Title: YJR056C, Uncharacterized protein YJR056C in Saccharomyces cerevisiae

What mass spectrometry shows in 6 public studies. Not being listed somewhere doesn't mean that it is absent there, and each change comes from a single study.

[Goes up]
• Zeocin vs untreated, in wild-type cells [whole-cell extract of alpha-factor G1-arrested Saccharomyces cerevisiae cells]: 1.5-fold (n=3)

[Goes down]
• 2 h glycerol at 37°C vs glucose, wild type [Saccharomyces cerevisiae BY4741 cells]: quantified only in WT glucose (n=4)

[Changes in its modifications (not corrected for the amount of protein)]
• S221 phosphorylation (P47115): rapamycin for 1 h vs untreated, in npr1 deletion cells [Saccharomyces cerevisiae cells grown in synthetic dextrose complete medium]: 2.5-fold lower (n=3)
• S221 phosphorylation (P47115): PKA inhibitor vs untreated, in exponential growth [Saccharomyces cerevisiae cells grown in SD medium]: 3.2-fold lower (n=3)
• S221 phosphorylation (P47115): heat shock vs exponential growth, both untreated [Saccharomyces cerevisiae cells grown in SD medium]: quantified only in exponential untreated (n=3)
• S221 phosphorylation (P47115): nitrogen starvation vs exponential growth, wild type [Saccharomyces cerevisiae wild-type cells grown in synthetic dextrose complete medium]: 2.2-fold lower (n=6)
• S223 phosphorylation (P47115): rapamycin for 1 h vs untreated, in npr1 deletion cells [Saccharomyces cerevisiae cells grown in synthetic dextrose complete medium]: 2.5-fold lower (n=3)
• S223 phosphorylation (P47115): nocodazole mitotic arrest (90 min) vs early S-phase (30 min) after release from G1 [W303 Saccharomyces cerevisiae cells synchronized in G1 with alpha factor and released]: 1.9-fold lower (n=3)
• S223 phosphorylation (P47115): nitrogen starvation vs exponential growth, wild type [Saccharomyces cerevisiae wild-type cells grown in synthetic dextrose complete medium]: 4.2-fold lower (n=6)